## PARP6 proximity labeling (BioID) in cultured rat cortical neurons

PARP6 is a neuron-enriched member of the ADP-ribosyltransferase (PARP) family that transfers single ADP-ribose units to target proteins and has been linked to dendrite growth. Primary cortical neurons from embryonic rats were transduced with a lentivirus expressing a promiscuous biotin ligase (BirA*) fused to the N-terminus of PARP6, or BirA* alone as a control, and then fed biotin so that proteins near the bait became biotinylated. Biotinylated proteins were captured on NeutrAvidin beads, digested on the beads and identified by mass spectrometry, with spectral counts used to compare the PARP6 fusion with the control.

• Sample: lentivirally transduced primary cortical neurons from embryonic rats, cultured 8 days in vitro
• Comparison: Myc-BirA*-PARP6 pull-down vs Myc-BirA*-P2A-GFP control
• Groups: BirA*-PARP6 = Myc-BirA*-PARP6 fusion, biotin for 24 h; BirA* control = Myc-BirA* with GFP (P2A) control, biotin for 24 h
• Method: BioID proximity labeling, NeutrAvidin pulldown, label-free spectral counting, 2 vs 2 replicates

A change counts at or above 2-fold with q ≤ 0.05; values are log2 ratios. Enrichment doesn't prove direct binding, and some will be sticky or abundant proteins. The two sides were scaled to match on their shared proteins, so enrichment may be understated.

Of 81 proteins compared, 1 was enriched.

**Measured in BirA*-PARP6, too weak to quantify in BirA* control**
• Map2 – Microtubule-associated protein 2 [P15146]; 2/2 replicates

Microtubule-associated protein 2 (MAP2), a dendrite-enriched protein that binds and stabilizes microtubules, was detected with the PARP6 fusion but not with BirA* alone. Proximity labeling reports proteins within a short distance of the bait, not necessarily direct binding partners, and spectral counts on small pull-downs tend to favour fairly abundant neighbours.